# Glucosinolates and related indole metabolites in clubroot-inoculated canola (Brassica napus) seedlings, 7 days after inoculation, by negative-mode reversed-phase LC-MS

Clubroot-susceptible canola (cultivar Hi-Q) was grown in growing mix without added silicon and inoculated with Plasmodiophora brassicae. Plants were washed, pooled and frozen seven days after inoculation for a targeted panel of glucosinolates and their derivatives. Glucosinolates are sulfur-containing defence glucosides of the cabbage family that myrosinase breaks down into bioactive products when tissue is damaged.

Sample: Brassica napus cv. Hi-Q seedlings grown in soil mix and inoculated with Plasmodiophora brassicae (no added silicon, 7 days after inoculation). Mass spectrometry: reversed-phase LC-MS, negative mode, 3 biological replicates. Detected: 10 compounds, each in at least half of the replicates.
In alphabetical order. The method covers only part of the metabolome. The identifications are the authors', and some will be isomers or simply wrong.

- 3,3'-Diindolylmethane
- 4-Methoxyglucobrassicin
- Brassicanal A
- Brassicanate A
- Glucobrassicin
- Gluconasturtiin
- Indole-3-carboxaldehyde
- Neoglucobrassicin
- Rutalexin [found in 2 of 3]
- Syringin

The panel covers the indole glucosinolates glucobrassicin, 4-methoxyglucobrassicin and neoglucobrassicin, and the aromatic glucosinolate gluconasturtiin. It also covers indole breakdown products and phytoalexins such as 3,3'-diindolylmethane, indole-3-carboxaldehyde, brassicanal A and rutalexin. Syringin is a monolignol glucoside and is not an indole or glucosinolate metabolite.